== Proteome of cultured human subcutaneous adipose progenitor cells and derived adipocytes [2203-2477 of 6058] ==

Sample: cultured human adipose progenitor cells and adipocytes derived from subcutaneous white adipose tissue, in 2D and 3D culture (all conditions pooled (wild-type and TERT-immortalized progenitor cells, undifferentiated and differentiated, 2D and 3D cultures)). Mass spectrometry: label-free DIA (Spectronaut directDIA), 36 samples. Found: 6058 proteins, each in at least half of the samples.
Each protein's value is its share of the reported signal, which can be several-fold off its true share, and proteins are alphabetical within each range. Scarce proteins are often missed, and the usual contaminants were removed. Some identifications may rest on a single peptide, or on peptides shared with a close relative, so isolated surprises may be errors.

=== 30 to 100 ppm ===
  AARS2 Alanine--tRNA ligase, mitochondrial [Q5JTZ9]
  ABHD12 Lysophosphatidylserine lipase ABHD12 [Q8N2K0]
  ABI1 Abl interactor 1 [Q8IZP0]
  ACBD5 Acyl-CoA-binding domain-containing protein 5 [Q5T8D3]
  ADHFE1 Hydroxyacid-oxoacid transhydrogenase, mitochondrial [Q8IWW8]
  AGFG1 Arf-GAP domain and FG repeat-containing protein 1 [P52594]
  AIP AH receptor-interacting protein [O00170]
  ALAD Delta-aminolevulinic acid dehydratase [P13716]
  ANK2 Isoform of Q01484, Ankyrin-2 [A0A5F9ZGS5]
  AP1B1 AP-1 complex subunit beta-1 [Q10567]
  AP3S1 AP-3 complex subunit sigma-1 [Q92572]
  ARHGEF2 Rho guanine nucleotide exchange factor 2 [Q92974]
  ARMC1 Armadillo repeat-containing protein 1 [Q9NVT9]
  ARPC1B Actin-related protein 2/3 complex subunit 1B [O15143]
  ATE1 Arginyl-tRNA--protein transferase 1 [O95260]
  ATL2 Atlastin-2 [Q8NHH9]
  ATP6V0C V-type proton ATPase 16 kDa proteolipid subunit c [P27449]
  ATXN2L Ataxin-2-like protein [Q8WWM7]
  AUH Methylglutaconyl-CoA hydratase, mitochondrial [Q13825]
  BNIP1 Vesicle transport protein SEC20 [Q12981]
  BOLA1 BolA-like protein 1 [Q9Y3E2]
  BORCS8 BLOC-1-related complex subunit 8 [Q96FH0]
  C6orf89 Bombesin receptor-activated protein C6orf89 [Q6UWU4]
  CASK Peripheral plasma membrane protein CASK [O14936]
  CBR4 3-oxoacyl-[acyl-carrier-protein] reductase [Q8N4T8]
  CC2D1B Coiled-coil and C2 domain-containing protein 1B [Q5T0F9]
  CCDC134 Coiled-coil domain-containing protein 134 [Q9H6E4]
  CCDC22 Coiled-coil domain-containing protein 22 [O60826]
  CCDC25 Coiled-coil domain-containing protein 25 [Q86WR0]
  CCDC51 Mitochondrial potassium channel [Q96ER9]
  CCDC90B Coiled-coil domain-containing protein 90B, mitochondrial [Q9GZT6]
  CD46 Membrane cofactor protein [P15529]
  CDC42EP2 Cdc42 effector protein 2 [O14613]
  CERS2 Ceramide synthase 2 [Q96G23]
  CHID1 Chitinase domain-containing protein 1 [Q9BWS9]
  CIAO1 Probable cytosolic iron-sulfur protein assembly protein CIAO1 [O76071]
  CIAO2B Cytosolic iron-sulfur assembly component 2B [Q9Y3D0]
  CLCC1 Chloride channel CLIC-like protein 1 [Q96S66]
  CLIP1 CAP-Gly domain-containing linker protein 1 [P30622]
  CLMN Calmin [Q96JQ2]
  CNPY3 Protein canopy homolog 3 [Q9BT09]
  CNTFR Ciliary neurotrophic factor receptor subunit alpha [P26992]
  COL1A1 Collagen alpha-1(I) chain [P02452]
  COL5A3 Collagen alpha-3(V) chain [P25940]
  COMMD1 COMM domain-containing protein 1 [Q8N668]
  COPZ2 Coatomer subunit zeta-2 [Q9P299]
  CORO7 Coronin-7 [P57737]
  COX7A1 Cytochrome c oxidase subunit 7A1, mitochondrial [P24310]
  COX7A2L Cytochrome c oxidase subunit 7A2-like, mitochondrial [O14548]
  CPSF6 Cleavage and polyadenylation specificity factor subunit 6 [Q16630]
  CTBS Di-N-acetylchitobiase [Q01459]
  CTNNB1 Catenin beta-1 [P35222]
  CYP20A1 Cytochrome P450 20A1 [Q6UW02]
  CYRIB CYFIP-related Rac1 interactor B [Q9NUQ9]
  DAD1 Dolichyl-diphosphooligosaccharide--protein glycosyltransferase subunit DAD1 [P61803]
  DBR1 Lariat debranching enzyme [Q9UK59]
  DCN Decorin [P07585]
  DCTD Deoxycytidylate deaminase [P32321]
  DCUN1D1 DCN1-like protein 1 [Q96GG9]
  DDAH1 N(G),N(G)-dimethylarginine dimethylaminohydrolase 1 [O94760]
  DDX23 Probable ATP-dependent RNA helicase DDX23 [Q9BUQ8]
  DDX54 ATP-dependent RNA helicase DDX54 [Q8TDD1]
  DFFA DNA fragmentation factor subunit alpha [O00273]
  DHODH Dihydroorotate dehydrogenase (quinone), mitochondrial [Q02127]
  DHRS11 Dehydrogenase/reductase SDR family member 11 [Q6UWP2]
  DMAC2L ATP synthase subunit s, mitochondrial [Q99766]
  DNAJB12 DnaJ homolog subfamily B member 12 [Q9NXW2]
  DNAJB6 DnaJ homolog subfamily B member 6 [O75190]
  DPP3 Dipeptidyl peptidase 3 [Q9NY33]
  DRG1 Developmentally-regulated GTP-binding protein 1 [Q9Y295]
  EDC4 Enhancer of mRNA-decapping protein 4 [Q6P2E9]
  EDEM3 ER degradation-enhancing alpha-mannosidase-like protein 3 [Q9BZQ6]
  EHD3 EH domain-containing protein 3 [Q9NZN3]
  EIF2S2 Eukaryotic translation initiation factor 2 subunit 2 [P20042]
  EIF4A3 Eukaryotic initiation factor 4A-III [P38919]
  EIF4B Eukaryotic translation initiation factor 4B [P23588]
  EIF4EBP2 Eukaryotic translation initiation factor 4E-binding protein 2 [Q13542]
  EMC4 ER membrane protein complex subunit 4 [Q5J8M3]
  EML2 Echinoderm microtubule-associated protein-like 2 [O95834]
  ENTPD1 Ectonucleoside triphosphate diphosphohydrolase 1 [P49961]
  EPN1 Epsin-1 [Q9Y6I3]
  EXOC4 Exocyst complex component 4 [Q96A65]
  EXOSC9 Exosome complex component RRP45 [Q06265]
  FAM136A Protein FAM136A [Q96C01]
  FAM50A Protein FAM50A [Q14320]
  FDX1 Adrenodoxin, mitochondrial [P10109]
  FMR1 Fragile X messenger ribonucleoprotein 1 [Q06787]
  FXN Frataxin, mitochondrial [Q16595]
  GADD45GIP1 Large ribosomal subunit protein mL64 [Q8TAE8]
  GALC Galactocerebrosidase [P54803]
  GALE UDP-glucose 4-epimerase [Q14376]
  GDI1 Rab GDP dissociation inhibitor alpha [P31150]
  GEMIN5 Gem-associated protein 5 [Q8TEQ6]
  GHITM Growth hormone-inducible transmembrane protein [Q9H3K2]
  GMFB Glia maturation factor beta [P60983]
  GNA13 Guanine nucleotide-binding protein subunit alpha-13 [Q14344]
  GNL3 Guanine nucleotide-binding protein-like 3 [Q9BVP2]
  GOLGA7 Golgin subfamily A member 7 [Q7Z5G4]
  GOLGB1 Golgin subfamily B member 1 [Q14789]
  GOPC Golgi-associated PDZ and coiled-coil motif-containing protein [Q9HD26]
  GYPC Glycophorin-C [P04921]
  HACD3 Very-long-chain (3R)-3-hydroxyacyl-CoA dehydratase 3 [Q9P035]
  HACL1 2-hydroxyacyl-CoA lyase 1 [Q9UJ83]
  HDAC2 Histone deacetylase 2 [Q92769]
  HDHD3 Haloacid dehalogenase-like hydrolase domain-containing protein 3 [Q9BSH5]
  HGS Hepatocyte growth factor-regulated tyrosine kinase substrate [O14964]
  HMGN2 Non-histone chromosomal protein HMG-17 [P05204]
  HSBP1 Heat shock factor-binding protein 1 [O75506]
  HSCB Iron-sulfur cluster co-chaperone protein HscB [Q8IWL3]
  HSPA13 Heat shock 70 kDa protein 13 [P48723]
  HTATIP2 Protein HTATIP2 [Q9BUP3]
  HYCC1 Hyccin [Q9BYI3]
  IBA57 Iron-sulfur cluster assembly factor IBA57, mitochondrial [Q5T440]
  IFRD1 Interferon-related developmental regulator 1 [O00458]
  ITPR2 Inositol 1,4,5-trisphosphate-gated calcium channel ITPR2 [Q14571]
  ITSN1 Intersectin-1 [Q15811]
  KLC4 Kinesin light chain 4 [Q9NSK0]
  LIAS Lipoyl synthase, mitochondrial [O43766]
  LIN7A Protein lin-7 homolog A [O14910]
  LSM2 U6 snRNA-associated Sm-like protein LSm2 [Q9Y333]
  LUC7L2 Putative RNA-binding protein Luc7-like 2 [Q9Y383]
  MACF1 Isoform of Q9UPN3, Microtubule-actin cross-linking factor 1, isoforms 1/2/3/5 [H3BPE1]
  MAN1A1 Mannosyl-oligosaccharide 1,2-alpha-mannosidase IA [P33908]
  MAN2C1 Alpha-mannosidase 2C1 [Q9NTJ4]
  MAP4K4 Mitogen-activated protein kinase kinase kinase kinase 4 [O95819]
  MED8 Mediator of RNA polymerase II transcription subunit 8 [Q96G25]
  METAP1 Methionine aminopeptidase 1 [P53582]
  MGAT1 Alpha-1,3-mannosyl-glycoprotein 2-beta-N-acetylglucosaminyltransferase [P26572]
  MKKS Alternative protein MKKS [Q9HB66]
  MKRN2 E3 ubiquitin-protein ligase makorin-2 [Q9H000]
  MLYCD Malonyl-CoA decarboxylase, mitochondrial [O95822]
  MMAA Methylmalonic aciduria type A protein, mitochondrial [Q8IVH4]
  MRPL1 Large ribosomal subunit protein uL1m [Q9BYD6]
  MRPL10 Large ribosomal subunit protein uL10m [Q7Z7H8]
  MRPL22 Large ribosomal subunit protein uL22m [Q9NWU5]
  MRPL23 Large ribosomal subunit protein uL23m [Q16540]
  MRPL37 Large ribosomal subunit protein mL37 [Q9BZE1]
  MRPS12 Small ribosomal subunit protein uS12m [O15235]
  MRPS18A Large ribosomal subunit protein mL66 [Q9NVS2]
  MRPS24 Small ribosomal subunit protein uS3m [Q96EL2]
  MT-ATP6 ATP synthase F(0) complex subunit a [P00846]
  MT-CYB Cytochrome b [P00156]
  MTARC2 Mitochondrial amidoxime reducing component 2 [Q969Z3]
  NANS N-acetylneuraminate-9-phosphate synthase [Q9NR45]
  NAPG Gamma-soluble NSF attachment protein [Q99747]
  NCSTN Nicastrin [Q92542]
  NDUFAF6 NADH dehydrogenase (ubiquinone) complex I, assembly factor 6 [Q330K2]
  NDUFB2 NADH dehydrogenase [ubiquinone] 1 beta subcomplex subunit 2, mitochondrial [O95178]
  NDUFS4 NADH dehydrogenase [ubiquinone] iron-sulfur protein 4, mitochondrial [O43181]
  NFKB1 Nuclear factor NF-kappa-B p105 subunit [P19838]
  NHERF1 Na(+)/H(+) exchange regulatory cofactor NHE-RF1 [O14745]
  NMT1 Glycylpeptide N-tetradecanoyltransferase 1 [P30419]
  NOC2L Nucleolar complex protein 2 homolog [Q9Y3T9]
  NRAS GTPase NRas [P01111]
  NRBP1 Nuclear receptor-binding protein [Q9UHY1]
  NRCAM Neuronal cell adhesion molecule [Q92823]
  NT5DC1 5'-nucleotidase domain-containing protein 1 [Q5TFE4]
  NUDCD1 NudC domain-containing protein 1 [Q96RS6]
  NUP133 Nuclear pore complex protein Nup133 [Q8WUM0]
  OPTN Optineurin [Q96CV9]
  OSTC Oligosaccharyltransferase complex subunit OSTC [Q9NRP0]
  PALM2AKAP2 PALM2-AKAP2 fusion protein [Q9Y2D5]
  PALMD Palmdelphin [Q9NP74]
  PAPSS2 Bifunctional 3'-phosphoadenosine 5'-phosphosulfate synthase 2 [O95340]
  PCNP PEST proteolytic signal-containing nuclear protein [Q8WW12]
  PDCD11 Protein RRP5 homolog [Q14690]
  PDF Peptide deformylase, mitochondrial [Q9HBH1]
  PDGFRB Platelet-derived growth factor receptor beta [P09619]
  PEX11B Peroxisomal membrane protein 11B [O96011]
  PFDN2 Prefoldin subunit 2 [Q9UHV9]
  PFKP ATP-dependent 6-phosphofructokinase, platelet type [Q01813]
  PFN2 Profilin-2 [P35080]
  PHYHD1 Phytanoyl-CoA dioxygenase domain-containing protein 1 [Q5SRE7]
  PIR Pirin [O00625]
  POLR2E DNA-directed RNA polymerases I, II, and III subunit RPABC1 [P19388]
  POLR2I DNA-directed RNA polymerase II subunit RPB9 [P36954]
  POLR2L DNA-directed RNA polymerases I, II, and III subunit RPABC5 [P62875]
  PPOX Protoporphyrinogen oxidase [P50336]
  PRKACB cAMP-dependent protein kinase catalytic subunit beta [P22694]
  PRKCD Protein kinase C delta type [Q05655]
  PRPF19 Pre-mRNA-processing factor 19 [Q9UMS4]
  PSMB8 Proteasome subunit beta type-8 [P28062]
  PSME3 Proteasome activator complex subunit 3 [P61289]
  PSMF1 Proteasome inhibitor PI31 subunit [Q92530]
  PTER N-acetyltaurine hydrolase [Q96BW5]
  PTGFRN Prostaglandin F2 receptor negative regulator [Q9P2B2]
  PTGS1 Prostaglandin G/H synthase 1 [P23219]
  PTPRF Receptor-type tyrosine-protein phosphatase F [P10586]
  PURB Transcriptional regulator protein Pur-beta [Q96QR8]
  PUS1 Pseudouridylate synthase 1 homolog [Q9Y606]
  PYCR2 Pyrroline-5-carboxylate reductase 2 [Q96C36]
  RAB23 Ras-related protein Rab-23 [Q9ULC3]
  RAB2B Ras-related protein Rab-2B [Q8WUD1]
  RALY RNA-binding protein Raly [Q9UKM9]
  RANGAP1 Ran GTPase-activating protein 1 [P46060]
  RBMXL1 RNA binding motif protein, X-linked-like-1 [Q96E39]
  RCC1L RCC1-like G exchanging factor-like protein [Q96I51]
  RCC2 Protein RCC2 [Q9P258]
  RDH13 Retinol dehydrogenase 13 [Q8NBN7]
  REEP5 Receptor expression-enhancing protein 5 [Q00765]
  RNF181 E3 ubiquitin-protein ligase RNF181 [Q9P0P0]
  RNPS1 RNA-binding protein with serine-rich domain 1 [Q15287]
  RP2 Protein XRP2 [O75695]
  RPE Ribulose-phosphate 3-epimerase [Q96AT9]
  RPF2 Ribosome production factor 2 homolog [Q9H7B2]
  RPL37 Large ribosomal subunit protein eL37 [P61927]
  RPL37A Large ribosomal subunit protein eL43 [P61513]
  RTN4IP1 NAD(P)H oxidoreductase RTN4IP1, mitochondrial [Q8WWV3]
  SCLY Selenocysteine lyase [Q96I15]
  SCOC Short coiled-coil protein [Q9UIL1]
  SDE2 Splicing regulator SDE2 [Q6IQ49]
  SDHC Succinate dehydrogenase cytochrome b560 subunit, mitochondrial [Q99643]
  SF1 Splicing factor 1 [Q15637]
  SF3A2 Splicing factor 3A subunit 2 [Q15428]
  SF3B5 Splicing factor 3B subunit 5 [Q9BWJ5]
  SGPL1 Sphingosine-1-phosphate lyase 1 [O95470]
  SH3PXD2B SH3 and PX domain-containing protein 2B [A1X283]
  SHOC2 Leucine-rich repeat protein SHOC-2 [Q9UQ13]
  SHPRH E3 ubiquitin-protein ligase SHPRH [Q149N8]
  SIRT3 NAD-dependent protein deacetylase sirtuin-3, mitochondrial [Q9NTG7]
  SKP1 S-phase kinase-associated protein 1 [P63208]
  SLC12A4 Solute carrier family 12 member 4 [Q9UP95]
  SLC12A9 Solute carrier family 12 member 9 [Q9BXP2]
  SLC19A3 Thiamine transporter 2 [Q9BZV2]
  SLC39A7 Zinc transporter SLC39A7 [Q92504]
  SLC44A1 Choline transporter-like protein 1 [Q8WWI5]
  SLC9A6 Sodium/hydrogen exchanger 6 [Q92581]
  SNX18 Sorting nexin-18 [Q96RF0]
  SNX21 Sorting nexin-21 [Q969T3]
  SRP68 Signal recognition particle subunit SRP68 [Q9UHB9]
  SRPRA Signal recognition particle receptor subunit alpha [P08240]
  SRRM2 Serine/arginine repetitive matrix protein 2 [Q9UQ35]
  SRSF9 Serine/arginine-rich splicing factor 9 [Q13242]
  SYNGR2 Synaptogyrin-2 [O43760]
  TAPBP Tapasin [O15533]
  TCIRG1 V-type proton ATPase 116 kDa subunit a 3 [Q13488]
  TFB1M Dimethyladenosine transferase 1, mitochondrial [Q8WVM0]
  THOP1 Thimet oligopeptidase [P52888]
  TJP1 Isoform of Q07157, Tight junction protein 1 (Zona occludens 1), isoform CRA_a [G3V1L9]
  TKFC Triokinase/FMN cyclase [Q3LXA3]
  TMED1 Transmembrane emp24 domain-containing protein 1 [Q13445]
  TMEM11 Transmembrane protein 11, mitochondrial [P17152]
  TMEM115 Transmembrane protein 115 [Q12893]
  TMEM120A Transmembrane protein 120A [Q9BXJ8]
  TMEM167A Protein kish-A [Q8TBQ9]
  TMEM245 Transmembrane protein 245 [Q9H330]
  TMX2 Thioredoxin-related transmembrane protein 2 [Q9Y320]
  TNKS1BP1 182 kDa tankyrase-1-binding protein [Q9C0C2]
  TNPO1 Transportin-1 [Q92973]
  TOP1 DNA topoisomerase 1 [P11387]
  TOR1AIP2 Torsin-1A-interacting protein 2 [Q8NFQ8]
  TRNT1 CCA tRNA nucleotidyltransferase 1, mitochondrial [Q96Q11]
  TRPC1 Short transient receptor potential channel 1 [P48995]
  TSG101 Tumor susceptibility gene 101 protein [Q99816]
  TWSG1 Twisted gastrulation protein homolog 1 [Q9GZX9]
  TXLNG Gamma-taxilin [Q9NUQ3]
  TYMP Thymidine phosphorylase [P19971]
  UBAP2L Ubiquitin-associated protein 2-like [Q14157]
  UBE2J1 Ubiquitin-conjugating enzyme E2 J1 [Q9Y385]
  UBFD1 Ubiquitin domain-containing protein UBFD1 [O14562]
  UFC1 Ubiquitin-fold modifier-conjugating enzyme 1 [Q9Y3C8]
  UFSP2 Ufm1-specific protease 2 [Q9NUQ7]
  USP15 Ubiquitin carboxyl-terminal hydrolase 15 [Q9Y4E8]
  USP7 Ubiquitin carboxyl-terminal hydrolase 7 [Q93009]
  VKORC1L1 Isoform of Q8N0U8, Vitamin-K-epoxide reductase (warfarin-sensitive) [A0A3B3ISV4]
  VLDLR Very low-density lipoprotein receptor [P98155]
  VMP1 Vacuole membrane protein 1 [Q96GC9]
  VPS13C Intermembrane lipid transfer protein VPS13C [Q709C8]
  VPS33A Vacuolar protein sorting-associated protein 33A [Q96AX1]
  VPS36 Vacuolar protein-sorting-associated protein 36 [Q86VN1]
  XYLB Xylulose kinase [O75191]
  YARS2 Tyrosine--tRNA ligase, mitochondrial [Q9Y2Z4]
  YTHDF1 YTH domain-containing family protein 1 [Q9BYJ9]
  ZNF207 BUB3-interacting and GLEBS motif-containing protein ZNF207 [O43670]
  ZNF577 Zinc finger protein 577 [Q9BSK1]